## Mus musculus XK-related protein 7 (Xkr7)

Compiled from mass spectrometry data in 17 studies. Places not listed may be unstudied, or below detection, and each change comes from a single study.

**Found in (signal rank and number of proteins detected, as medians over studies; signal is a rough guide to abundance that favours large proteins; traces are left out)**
- cerebellum: no. 2900 of 6700 (4 studies, 1900 to 4400)
- forearm bone: no. 3000 of 6400 (1 study)
- pelvis: no. 3100 of 6100 (1 study)
- Neuro-2a cells: no. 3700 of 7200 (2 studies, 3500 to 3800)
- primary neurons: no. 4500 of 9200 (1 study)
- femur: no. 3900 of 6200 (1 study)
- cortex: no. 4200 of 6700 (1 study)
- hippocampus: no. 4700 of 7600 (2 studies, 4100 to 5300)
- brain: no. 5400 of 9400 (3 studies, 4100 to 6300)
- cortical neurons: no. 5200 of 8600 (1 study)
- striatum: no. 5300 of 8800 (1 study)
- MIN6 cells: no. 5400 of 8300 (1 study)
- thalamus: no. 5800 of 8800 (1 study)
- kidney: no. 7200 of 11000 (1 study)

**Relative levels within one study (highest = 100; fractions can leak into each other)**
- cerebellum 100, cerebral cortex 14, hippocampus 7

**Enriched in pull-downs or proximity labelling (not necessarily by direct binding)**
- PSD95 intrabody-TurboID vs control TurboID, AppNL-G-F mice, 6 months [biotinylated proteins captured from hippocampal CA1 pyramidal neurons of mice]: quantified only in APP 6m PSD95 (n=4)

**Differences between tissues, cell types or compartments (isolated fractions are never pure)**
- cerebellum vs hippocampus, males [Mus musculus synaptic membranes]: quantified only in cerebellum male (n=4)